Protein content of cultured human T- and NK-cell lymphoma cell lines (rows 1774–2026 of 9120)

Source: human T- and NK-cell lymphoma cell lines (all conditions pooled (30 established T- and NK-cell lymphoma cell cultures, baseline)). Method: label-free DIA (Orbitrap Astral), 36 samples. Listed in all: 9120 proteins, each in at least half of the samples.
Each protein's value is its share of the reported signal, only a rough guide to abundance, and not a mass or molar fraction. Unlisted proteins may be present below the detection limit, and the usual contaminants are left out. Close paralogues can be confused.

{"gene": "ERCC6L", "protein name": "DNA excision repair protein ERCC-6-like", "amount (ppm)": 90}
{"gene": "EIF2B2", "protein name": "Translation initiation factor eIF2B subunit beta", "amount (ppm)": 89}
{"gene": "NT5C2", "protein name": "Cytosolic purine 5'-nucleotidase", "amount (ppm)": 89}
{"gene": "AP3B2", "protein name": "AP-3 complex subunit beta-2", "amount (ppm)": 89}
{"gene": "SEC24D", "protein name": "Protein transport protein Sec24D", "amount (ppm)": 89}
{"gene": "SUZ12", "protein name": "Polycomb protein SUZ12", "amount (ppm)": 89}
{"gene": "FRG1", "protein name": "Protein FRG1", "amount (ppm)": 89}
{"gene": "GALK1", "protein name": "Galactokinase", "amount (ppm)": 89}
{"gene": "C8orf33", "protein name": "UPF0488 protein C8orf33", "amount (ppm)": 89}
{"gene": "TM9SF2", "protein name": "Transmembrane 9 superfamily member 2", "amount (ppm)": 88}
{"gene": "HLA-C", "protein name": "HLA class I histocompatibility antigen, C alpha chain", "amount (ppm)": 88}
{"gene": "COL1A1", "protein name": "Collagen alpha-1(I) chain", "amount (ppm)": 88}
{"gene": "MRPS28", "protein name": "Small ribosomal subunit protein bS1m", "amount (ppm)": 88}
{"gene": "NDUFAB1", "protein name": "Acyl carrier protein, mitochondrial", "amount (ppm)": 88}
{"gene": "ZC3H18", "protein name": "Zinc finger CCCH domain-containing protein 18", "amount (ppm)": 88}
{"gene": "PSME3IP1", "protein name": "PSME3-interacting protein", "amount (ppm)": 88}
{"gene": "PARN", "protein name": "Poly(A)-specific ribonuclease PARN", "amount (ppm)": 88}
{"gene": "CUL4A", "protein name": "Cullin-4A", "amount (ppm)": 88}
{"gene": "BRI3BP", "protein name": "BRI3-binding protein", "amount (ppm)": 87}
{"gene": "UBE2A", "protein name": "Ubiquitin-conjugating enzyme E2 A", "amount (ppm)": 87}
{"gene": "GMPPA", "protein name": "Mannose-1-phosphate guanylyltransferase regulatory subunit alpha", "amount (ppm)": 87}
{"gene": "POLR2L", "protein name": "DNA-directed RNA polymerases I, II, and III subunit RPABC5", "amount (ppm)": 87}
{"gene": "MRPS18B", "protein name": "Small ribosomal subunit protein mS40", "amount (ppm)": 87}
{"gene": "DPM1", "protein name": "Dolichol-phosphate mannosyltransferase subunit 1", "amount (ppm)": 87}
{"gene": "IFI30", "protein name": "Gamma-interferon-inducible lysosomal thiol reductase", "amount (ppm)": 87}
{"gene": "CRYZ", "protein name": "Quinone oxidoreductase", "amount (ppm)": 87}
{"gene": "GBP2", "protein name": "Guanylate-binding protein 2", "amount (ppm)": 87}
{"gene": "USP9X", "protein name": "Ubiquitin carboxyl-terminal hydrolase 9X", "amount (ppm)": 87}
{"gene": "TUT7", "protein name": "Terminal uridylyltransferase 7", "amount (ppm)": 87}
{"gene": "CBR3", "protein name": "Carbonyl reductase [NADPH] 3", "amount (ppm)": 87}
{"gene": "RABIF", "protein name": "Guanine nucleotide exchange factor MSS4", "amount (ppm)": 87}
{"gene": "PHPT1", "protein name": "14 kDa phosphohistidine phosphatase", "amount (ppm)": 87}
{"gene": "OSBP", "protein name": "Oxysterol-binding protein 1", "amount (ppm)": 86}
{"gene": "SAFB2", "protein name": "Scaffold attachment factor B2", "amount (ppm)": 86}
{"gene": "FAM98A", "protein name": "Protein FAM98A", "amount (ppm)": 86}
{"gene": "SNX3", "protein name": "Sorting nexin-3", "amount (ppm)": 86}
{"gene": "MRPS2", "protein name": "Small ribosomal subunit protein uS2m", "amount (ppm)": 86}
{"gene": "SP140L", "protein name": "Nuclear body protein SP140-like protein", "amount (ppm)": 86}
{"gene": "RBM27", "protein name": "RNA-binding protein 27", "amount (ppm)": 86}
{"gene": "P4HA1", "protein name": "Prolyl 4-hydroxylase subunit alpha-1", "amount (ppm)": 86}
{"gene": "TACO1", "protein name": "Translational activator of cytochrome c oxidase 1", "amount (ppm)": 86}
{"gene": "FANCI", "protein name": "Fanconi anemia group I protein", "amount (ppm)": 86}
{"gene": "NUP107", "protein name": "Nuclear pore complex protein Nup107", "amount (ppm)": 86}
{"gene": "NUBP2", "protein name": "Cytosolic Fe-S cluster assembly factor NUBP2", "amount (ppm)": 86}
{"gene": "POTEJ", "protein name": "POTE ankyrin domain family member J", "amount (ppm)": 86}
{"gene": "TACC1", "protein name": "Transforming acidic coiled-coil-containing protein 1", "amount (ppm)": 86}
{"gene": "MRPL15", "protein name": "Large ribosomal subunit protein uL15m", "amount (ppm)": 86}
{"gene": "SELENOH", "protein name": "Selenoprotein H", "amount (ppm)": 86}
{"gene": "DNAJC10", "protein name": "DnaJ homolog subfamily C member 10", "amount (ppm)": 86}
{"gene": "STK39", "protein name": "STE20/SPS1-related proline-alanine-rich protein kinase", "amount (ppm)": 86}
{"gene": "YLPM1", "protein name": "YLP motif-containing protein 1", "amount (ppm)": 86}
{"gene": "RIC8A", "protein name": "Chaperone Ric-8A", "amount (ppm)": 86}
{"gene": "EXOSC7", "protein name": "Exosome complex component RRP42", "amount (ppm)": 85}
{"gene": "GABARAPL2", "protein name": "Gamma-aminobutyric acid receptor-associated protein-like 2", "amount (ppm)": 85}
{"gene": "CCDC50", "protein name": "Coiled-coil domain-containing protein 50", "amount (ppm)": 85}
{"gene": "RUFY1", "protein name": "RUN and FYVE domain-containing protein 1", "amount (ppm)": 85}
{"gene": "CWF19L1", "protein name": "CWF19-like protein 1", "amount (ppm)": 85}
{"gene": "SDHA", "protein name": "Succinate dehydrogenase [ubiquinone] flavoprotein subunit, mitochondrial", "amount (ppm)": 85}
{"gene": "ZW10", "protein name": "Centromere/kinetochore protein zw10 homolog", "amount (ppm)": 85}
{"gene": "CHAMP1", "protein name": "Chromosome alignment-maintaining phosphoprotein 1", "amount (ppm)": 85}
{"gene": "ECI2", "protein name": "Enoyl-CoA delta isomerase 2", "amount (ppm)": 85}
{"gene": "RCN1", "protein name": "Reticulocalbin-1", "amount (ppm)": 85}
{"gene": "FAM114A2", "protein name": "Protein FAM114A2", "amount (ppm)": 85}
{"gene": "PQBP1", "protein name": "Polyglutamine-binding protein 1", "amount (ppm)": 85}
{"gene": "CCDC25", "protein name": "Coiled-coil domain-containing protein 25", "amount (ppm)": 85}
{"gene": "PSMB5", "protein name": "Proteasome subunit beta type-5", "amount (ppm)": 85}
{"gene": "ACACA", "protein name": "Acetyl-CoA carboxylase 1", "amount (ppm)": 85}
{"gene": "CHMP4A", "protein name": "Charged multivesicular body protein 4a", "amount (ppm)": 84}
{"gene": "FUBP3", "protein name": "Far upstream element-binding protein 3", "amount (ppm)": 84}
{"gene": "NUP35", "protein name": "Nucleoporin NUP35", "amount (ppm)": 84}
{"gene": "LTV1", "protein name": "Protein LTV1 homolog", "amount (ppm)": 84}
{"gene": "PRKAA1", "protein name": "5'-AMP-activated protein kinase catalytic subunit alpha-1", "amount (ppm)": 84}
{"gene": "TP53BP1", "protein name": "TP53-binding protein 1", "amount (ppm)": 84}
{"gene": "NLE1", "protein name": "Notchless protein homolog 1", "amount (ppm)": 84}
{"gene": "POLR1A", "protein name": "DNA-directed RNA polymerase I subunit RPA1", "amount (ppm)": 84}
{"gene": "NFU1", "protein name": "NFU1 iron-sulfur cluster scaffold homolog, mitochondrial", "amount (ppm)": 84}
{"gene": "EPB41L2", "protein name": "Band 4.1-like protein 2", "amount (ppm)": 84}
{"gene": "TOE1", "protein name": "Target of EGR1 protein 1", "amount (ppm)": 84}
{"gene": "DPP9", "protein name": "Dipeptidyl peptidase 9", "amount (ppm)": 84}
{"gene": "GTF2F1", "protein name": "General transcription factor IIF subunit 1", "amount (ppm)": 84}
{"gene": "RAB3GAP1", "protein name": "Rab3 GTPase-activating protein catalytic subunit", "amount (ppm)": 84}
{"gene": "NARS2", "protein name": "Asparaginyl-tRNA synthetase", "amount (ppm)": 84}
{"gene": "ARL6IP5", "protein name": "PRA1 family protein 3", "amount (ppm)": 83}
{"gene": "ELP1", "protein name": "Elongator complex protein 1", "amount (ppm)": 83}
{"gene": "PIH1D1", "protein name": "PIH1 domain-containing protein 1", "amount (ppm)": 83}
{"gene": "ZC3H4", "protein name": "Zinc finger CCCH domain-containing protein 4", "amount (ppm)": 83}
{"gene": "NRAS", "protein name": "GTPase NRas", "amount (ppm)": 83}
{"gene": "PAAF1", "protein name": "Proteasomal ATPase-associated factor 1", "amount (ppm)": 83}
{"gene": "EXOSC8", "protein name": "Exosome complex component RRP43", "amount (ppm)": 83}
{"gene": "MRPL11", "protein name": "Large ribosomal subunit protein uL11m", "amount (ppm)": 83}
{"gene": "MRPL45", "protein name": "Large ribosomal subunit protein mL45", "amount (ppm)": 83}
{"gene": "SEC22B", "protein name": "Vesicle-trafficking protein SEC22b", "amount (ppm)": 83}
{"gene": "NFS1", "protein name": "Cysteine desulfurase", "amount (ppm)": 83}
{"gene": "ARMC8", "protein name": "Armadillo repeat-containing protein 8", "amount (ppm)": 83}
{"gene": "PCYT1A", "protein name": "Choline-phosphate cytidylyltransferase A", "amount (ppm)": 83}
{"gene": "H1-10", "protein name": "Histone H1.10", "amount (ppm)": 83}
{"gene": "AQR", "protein name": "RNA helicase aquarius", "amount (ppm)": 83}
{"gene": "CYFIP2", "protein name": "Cytoplasmic FMR1-interacting protein 2", "amount (ppm)": 83}
{"gene": "NUDT3", "protein name": "Diphosphoinositol polyphosphate phosphohydrolase 1", "amount (ppm)": 83}
{"gene": "MRPS17", "protein name": "Small ribosomal subunit protein uS17m", "amount (ppm)": 83}
{"gene": "PUM1", "protein name": "Pumilio homolog 1", "amount (ppm)": 83}
{"gene": "SRP19", "protein name": "Signal recognition particle 19 kDa protein", "amount (ppm)": 83}
{"gene": "PELO", "protein name": "Protein pelota homolog", "amount (ppm)": 83}
{"gene": "SMC3", "protein name": "Structural maintenance of chromosomes protein 3", "amount (ppm)": 82}
{"gene": "SZRD1", "protein name": "SUZ RNA-binding domain-containing", "amount (ppm)": 82}
{"gene": "CRLF3", "protein name": "Cytokine receptor-like factor 3", "amount (ppm)": 82}
{"gene": "MRPL1", "protein name": "Large ribosomal subunit protein uL1m", "amount (ppm)": 82}
{"gene": "PRIM2", "protein name": "DNA primase large subunit", "amount (ppm)": 82}
{"gene": "TEX264", "protein name": "Testis-expressed protein 264", "amount (ppm)": 82}
{"gene": "POFUT1", "protein name": "GDP-fucose protein O-fucosyltransferase 1", "amount (ppm)": 82}
{"gene": "CHAC2", "protein name": "Glutathione-specific gamma-glutamylcyclotransferase 2", "amount (ppm)": 82}
{"gene": "EPS15L1", "protein name": "Epidermal growth factor receptor substrate 15-like 1", "amount (ppm)": 82}
{"gene": "TRMT2A", "protein name": "tRNA (uracil-5-)-methyltransferase homolog A", "amount (ppm)": 82}
{"gene": "MAP3K5", "protein name": "Mitogen-activated protein kinase kinase kinase 5", "amount (ppm)": 82}
{"gene": "ACOX1", "protein name": "Peroxisomal acyl-coenzyme A oxidase 1", "amount (ppm)": 82}
{"gene": "RPRD1B", "protein name": "Regulation of nuclear pre-mRNA domain-containing protein 1B", "amount (ppm)": 82}
{"gene": "ST7", "protein name": "Suppressor of tumorigenicity 7 protein", "amount (ppm)": 82}
{"gene": "NOP14", "protein name": "Nucleolar protein 14", "amount (ppm)": 82}
{"gene": "EXOSC1", "protein name": "Exosome complex component CSL4", "amount (ppm)": 82}
{"gene": "PAIP2", "protein name": "Polyadenylate-binding protein-interacting protein 2", "amount (ppm)": 82}
{"gene": "EXOSC3", "protein name": "Exosome complex component RRP40", "amount (ppm)": 82}
{"gene": "MRPL47", "protein name": "Large ribosomal subunit protein uL29m", "amount (ppm)": 82}
{"gene": "LIPA", "protein name": "Lysosomal acid lipase/cholesteryl ester hydrolase", "amount (ppm)": 82}
{"gene": "GIT1", "protein name": "ARF GTPase-activating protein GIT1", "amount (ppm)": 82}
{"gene": "EML4", "protein name": "Echinoderm microtubule-associated protein-like 4", "amount (ppm)": 81}
{"gene": "HERC2", "protein name": "E3 ubiquitin-protein ligase HERC2", "amount (ppm)": 81}
{"gene": "PKN1", "protein name": "Serine/threonine-protein kinase N1", "amount (ppm)": 81}
{"gene": "MRI1", "protein name": "Methylthioribose-1-phosphate isomerase", "amount (ppm)": 81}
{"gene": "CIRBP", "protein name": "Cold-inducible RNA-binding protein", "amount (ppm)": 81}
{"gene": "POLA2", "protein name": "DNA polymerase alpha subunit B", "amount (ppm)": 81}
{"gene": "LSM12", "protein name": "Protein LSM12", "amount (ppm)": 81}
{"gene": "FCRLA", "protein name": "Fc receptor-like A", "amount (ppm)": 81}
{"gene": "ARL1", "protein name": "ADP-ribosylation factor-like protein 1", "amount (ppm)": 81}
{"gene": "NOC4L", "protein name": "Nucleolar complex protein 4 homolog", "amount (ppm)": 81}
{"gene": "PLRG1", "protein name": "Pleiotropic regulator 1", "amount (ppm)": 81}
{"gene": "SLC35B2", "protein name": "Adenosine 3'-phospho 5'-phosphosulfate transporter 1", "amount (ppm)": 81}
{"gene": "HMBS", "protein name": "Porphobilinogen deaminase", "amount (ppm)": 81}
{"gene": "GUK1", "protein name": "Guanylate kinase", "amount (ppm)": 81}
{"gene": "WDR26", "protein name": "WD repeat-containing protein 26", "amount (ppm)": 81}
{"gene": "REXO2", "protein name": "Oligoribonuclease, mitochondrial", "amount (ppm)": 81}
{"gene": "METTL5", "protein name": "rRNA N(6)-adenosine-methyltransferase METTL5", "amount (ppm)": 81}
{"gene": "RRP9", "protein name": "U3 small nucleolar RNA-interacting protein 2", "amount (ppm)": 81}
{"gene": "USP11", "protein name": "Ubiquitin carboxyl-terminal hydrolase 11", "amount (ppm)": 81}
{"gene": "DNASE2", "protein name": "Deoxyribonuclease-2-alpha", "amount (ppm)": 81}
{"gene": "CMSS1", "protein name": "Protein CMSS1", "amount (ppm)": 81}
{"gene": "ZNF706", "protein name": "Zinc finger protein 706", "amount (ppm)": 80}
{"gene": "DDT", "protein name": "D-dopachrome decarboxylase", "amount (ppm)": 80}
{"gene": "GPATCH4", "protein name": "G patch domain-containing protein 4", "amount (ppm)": 80}
{"gene": "MRPS35", "protein name": "Small ribosomal subunit protein mS35", "amount (ppm)": 80}
{"gene": "SFN", "protein name": "14-3-3 protein sigma", "amount (ppm)": 80}
{"gene": "PTPN7", "protein name": "Tyrosine-protein phosphatase non-receptor type 7", "amount (ppm)": 80}
{"gene": "RBM10", "protein name": "RNA-binding protein 10", "amount (ppm)": 80}
{"gene": "POLR1G", "protein name": "DNA-directed RNA polymerase I subunit RPA34", "amount (ppm)": 80}
{"gene": "TUBB3", "protein name": "Tubulin beta-3 chain", "amount (ppm)": 80}
{"gene": "HNRNPH3", "protein name": "Heterogeneous nuclear ribonucleoprotein H3", "amount (ppm)": 80}
{"gene": "GAPVD1", "protein name": "GTPase-activating protein and VPS9 domain-containing protein 1", "amount (ppm)": 80}
{"gene": "EBNA1BP2", "protein name": "Probable rRNA-processing protein EBP2", "amount (ppm)": 80}
{"gene": "PDCD6", "protein name": "Programmed cell death protein 6", "amount (ppm)": 80}
{"gene": "ABRAXAS2", "protein name": "BRISC complex subunit Abraxas 2", "amount (ppm)": 80}
{"gene": "MRPL14", "protein name": "Large ribosomal subunit protein uL14m", "amount (ppm)": 80}
{"gene": "MRPL50", "protein name": "Large ribosomal subunit protein mL50", "amount (ppm)": 80}
{"gene": "GGA1", "protein name": "ADP-ribosylation factor-binding protein GGA1", "amount (ppm)": 80}
{"gene": "GLB1", "protein name": "Beta-galactosidase", "amount (ppm)": 80}
{"gene": "VPS4A", "protein name": "Vacuolar protein sorting-associated protein 4A", "amount (ppm)": 79}
{"gene": "CUL2", "protein name": "Cullin-2", "amount (ppm)": 79}
{"gene": "MRPL9", "protein name": "Large ribosomal subunit protein bL9m", "amount (ppm)": 79}
{"gene": "QRICH1", "protein name": "Transcriptional regulator QRICH1", "amount (ppm)": 79}
{"gene": "BCKDHB", "protein name": "2-oxoisovalerate dehydrogenase subunit beta, mitochondrial", "amount (ppm)": 79}
{"gene": "ACOT9", "protein name": "Acyl-coenzyme A thioesterase 9, mitochondrial", "amount (ppm)": 79}
{"gene": "UBR5", "protein name": "E3 ubiquitin-protein ligase UBR5", "amount (ppm)": 79}
{"gene": "STUB1", "protein name": "E3 ubiquitin-protein ligase CHIP", "amount (ppm)": 79}
{"gene": "NCBP2", "protein name": "Nuclear cap-binding protein subunit 2", "amount (ppm)": 79}
{"gene": "RNPS1", "protein name": "RNA-binding protein with serine-rich domain 1", "amount (ppm)": 79}
{"gene": "AARS2", "protein name": "Alanine--tRNA ligase, mitochondrial", "amount (ppm)": 79}
{"gene": "EED", "protein name": "Polycomb protein EED", "amount (ppm)": 79}
{"gene": "SORD", "protein name": "Sorbitol dehydrogenase", "amount (ppm)": 79}
{"gene": "DHX8", "protein name": "ATP-dependent RNA helicase DHX8", "amount (ppm)": 79}
{"gene": "DDX60", "protein name": "Probable ATP-dependent RNA helicase DDX60", "amount (ppm)": 79}
{"gene": "NDRG1", "protein name": "Protein NDRG1", "amount (ppm)": 79}
{"gene": "SFSWAP", "protein name": "Splicing factor, suppressor of white-apricot homolog", "amount (ppm)": 78}
{"gene": "THUMPD3", "protein name": "tRNA (guanine(6)-N(2))-methyltransferase THUMP3", "amount (ppm)": 78}
{"gene": "MAP1S", "protein name": "Microtubule-associated protein 1S", "amount (ppm)": 78}
{"gene": "IPO11", "protein name": "Importin-11", "amount (ppm)": 78}
{"gene": "FAM50A", "protein name": "Protein FAM50A", "amount (ppm)": 78}
{"gene": "FTO", "protein name": "Alpha-ketoglutarate-dependent dioxygenase FTO", "amount (ppm)": 78}
{"gene": "BCAS2", "protein name": "Pre-mRNA-splicing factor SPF27", "amount (ppm)": 78}
{"gene": "MLH1", "protein name": "DNA mismatch repair protein Mlh1", "amount (ppm)": 78}
{"gene": "DCAF1", "protein name": "DDB1- and CUL4-associated factor 1", "amount (ppm)": 78}
{"gene": "OGFOD1", "protein name": "Prolyl 3-hydroxylase OGFOD1", "amount (ppm)": 78}
{"gene": "PDCD2L", "protein name": "Programmed cell death protein 2-like", "amount (ppm)": 78}
{"gene": "SETD3", "protein name": "Actin-histidine N-methyltransferase", "amount (ppm)": 78}
{"gene": "LCP2", "protein name": "Lymphocyte cytosolic protein 2", "amount (ppm)": 78}
{"gene": "DDX55", "protein name": "ATP-dependent RNA helicase DDX55", "amount (ppm)": 78}
{"gene": "SEH1L", "protein name": "Nucleoporin SEH1", "amount (ppm)": 77}
{"gene": "CCDC6", "protein name": "Coiled-coil domain-containing protein 6", "amount (ppm)": 77}
{"gene": "PGRMC2", "protein name": "Membrane-associated progesterone receptor component 2", "amount (ppm)": 77}
{"gene": "PELP1", "protein name": "Proline-, glutamic acid- and leucine-rich protein 1", "amount (ppm)": 77}
{"gene": "MRPL38", "protein name": "Large ribosomal subunit protein mL38", "amount (ppm)": 77}
{"gene": "ZAP70", "protein name": "Tyrosine-protein kinase ZAP-70", "amount (ppm)": 77}
{"gene": "GMFB", "protein name": "Glia maturation factor beta", "amount (ppm)": 77}
{"gene": "SMAP2", "protein name": "Stromal membrane-associated protein 2", "amount (ppm)": 77}
{"gene": "ECT2", "protein name": "Protein ECT2", "amount (ppm)": 77}
{"gene": "COMMD8", "protein name": "COMM domain-containing protein 8", "amount (ppm)": 77}
{"gene": "ACADVL", "protein name": "Very long-chain specific acyl-CoA dehydrogenase, mitochondrial", "amount (ppm)": 77}
{"gene": "MRPS6", "protein name": "Small ribosomal subunit protein bS6m", "amount (ppm)": 77}
{"gene": "CSTF1", "protein name": "Cleavage stimulation factor subunit 1", "amount (ppm)": 77}
{"gene": "ARID3A", "protein name": "AT-rich interactive domain-containing protein 3A", "amount (ppm)": 77}
{"gene": "BRIX1", "protein name": "Ribosome biogenesis protein BRX1 homolog", "amount (ppm)": 76}
{"gene": "URGCP", "protein name": "Up-regulator of cell proliferation", "amount (ppm)": 76}
{"gene": "DCUN1D1", "protein name": "DCN1-like protein 1", "amount (ppm)": 76}
{"gene": "TMEM167A", "protein name": "Protein kish-A", "amount (ppm)": 76}
{"gene": "DNAAF5", "protein name": "Dynein axonemal assembly factor 5", "amount (ppm)": 76}
{"gene": "COMMD4", "protein name": "COMM domain-containing protein 4", "amount (ppm)": 76}
{"gene": "SIPA1", "protein name": "Signal-induced proliferation-associated protein 1", "amount (ppm)": 76}
{"gene": "NOP16", "protein name": "Nucleolar protein 16", "amount (ppm)": 76}
{"gene": "PPP3R1", "protein name": "Calcineurin subunit B type 1", "amount (ppm)": 76}
{"gene": "SYK", "protein name": "Tyrosine-protein kinase SYK", "amount (ppm)": 76}
{"gene": "SPC25", "protein name": "Kinetochore protein Spc25", "amount (ppm)": 76}
{"gene": "HARS2", "protein name": "Histidine--tRNA ligase, mitochondrial", "amount (ppm)": 76}
{"gene": "MRPL37", "protein name": "Large ribosomal subunit protein mL37", "amount (ppm)": 76}
{"gene": "FAHD1", "protein name": "Oxaloacetate tautomerase FAHD1, mitochondrial", "amount (ppm)": 76}
{"gene": "SUPT5H", "protein name": "Transcription elongation factor SPT5", "amount (ppm)": 76}
{"gene": "CDK5", "protein name": "Cyclin-dependent kinase 5", "amount (ppm)": 76}
{"gene": "PCLAF", "protein name": "PCNA-associated factor", "amount (ppm)": 76}
{"gene": "PUM3", "protein name": "Pumilio homolog 3", "amount (ppm)": 76}
{"gene": "GOT2", "protein name": "Aspartate aminotransferase, mitochondrial", "amount (ppm)": 76}
{"gene": "HDDC2", "protein name": "5'-deoxynucleotidase HDDC2", "amount (ppm)": 76}
{"gene": "ARHGEF7", "protein name": "Rho guanine nucleotide exchange factor 7", "amount (ppm)": 75}
{"gene": "PFKM", "protein name": "ATP-dependent 6-phosphofructokinase, muscle type", "amount (ppm)": 75}
{"gene": "NSUN5", "protein name": "28S rRNA (cytosine-C(5))-methyltransferase", "amount (ppm)": 75}
{"gene": "HSD17B12", "protein name": "Very-long-chain 3-oxoacyl-CoA reductase", "amount (ppm)": 75}
{"gene": "RNF20", "protein name": "E3 ubiquitin-protein ligase BRE1A", "amount (ppm)": 75}
{"gene": "NIP7", "protein name": "60S ribosome subunit biogenesis protein NIP7 homolog", "amount (ppm)": 75}
{"gene": "HEATR3", "protein name": "HEAT repeat-containing protein 3", "amount (ppm)": 75}
{"gene": "UBXN7", "protein name": "UBX domain-containing protein 7", "amount (ppm)": 75}
{"gene": "TMED10", "protein name": "Transmembrane emp24 domain-containing protein 10", "amount (ppm)": 75}
{"gene": "GSDMD", "protein name": "Gasdermin-D", "amount (ppm)": 75}
{"gene": "YEATS2", "protein name": "YEATS domain-containing protein 2", "amount (ppm)": 75}
{"gene": "PTPRC", "protein name": "Receptor-type tyrosine-protein phosphatase C", "amount (ppm)": 75}
{"gene": "ARF5", "protein name": "ADP-ribosylation factor 5", "amount (ppm)": 75}
{"gene": "APOL2", "protein name": "Apolipoprotein L2", "amount (ppm)": 75}
{"gene": "MRPL3", "protein name": "Large ribosomal subunit protein uL3m", "amount (ppm)": 75}
{"gene": "SMNDC1", "protein name": "Survival of motor neuron-related-splicing factor 30", "amount (ppm)": 75}
{"gene": "LYPLAL1", "protein name": "Lysophospholipase-like protein 1", "amount (ppm)": 75}
{"gene": "ATP6V1E1", "protein name": "V-type proton ATPase subunit E 1", "amount (ppm)": 75}
{"gene": "L2HGDH", "protein name": "L-2-hydroxyglutarate dehydrogenase, mitochondrial", "amount (ppm)": 75}
{"gene": "CLASP1", "protein name": "CLIP-associating protein 1", "amount (ppm)": 75}
{"gene": "IRGQ", "protein name": "Immunity-related GTPase family Q protein", "amount (ppm)": 75}
{"gene": "MAPRE2", "protein name": "Microtubule-associated protein RP/EB family member 2", "amount (ppm)": 75}
{"gene": "SURF4", "protein name": "Surfeit locus protein 4", "amount (ppm)": 75}
{"gene": "PRKAG1", "protein name": "5'-AMP-activated protein kinase subunit gamma-1", "amount (ppm)": 75}
{"gene": "SH2D1A", "protein name": "SH2 domain-containing protein 1A", "amount (ppm)": 74}
{"gene": "PPP2R5D", "protein name": "Serine/threonine-protein phosphatase 2A 56 kDa regulatory subunit delta isoform", "amount (ppm)": 74}